PF3D7_0219400.1 (Ribosome associated membrane protein RAMP4, putative), Plasmodium falciparum [Q8I655]

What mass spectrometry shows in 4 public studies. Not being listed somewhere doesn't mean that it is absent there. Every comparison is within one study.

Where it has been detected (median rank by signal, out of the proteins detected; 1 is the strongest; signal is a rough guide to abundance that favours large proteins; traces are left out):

  gametocytes [rank 220 of 4300 (1 study)]
  asexual blood stage (Plasmodium falciparum with Homo sapiens) [rank 930 of 5900 (1 study)]
  cultured cells [rank 1100 of 3800 (2 studies, 700 to 1500)]

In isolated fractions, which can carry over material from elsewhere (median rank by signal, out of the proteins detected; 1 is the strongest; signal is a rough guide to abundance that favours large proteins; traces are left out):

  gametocytes, 35-45% sucrose fraction [rank 400 of 1700 (1 study)]
  gametocytes, 25-35% sucrose fraction [rank 460 of 1600 (1 study)]

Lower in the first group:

  Plasmodium falciparum parasites in cultured human red blood cells, whole cell lysate; GID1 knockout vs wild type: 2× (n=5)
  Plasmodium falciparum parasites in cultured human red blood cells, whole cell lysate; GID2 knockout vs wild type: 1.8× (n=5)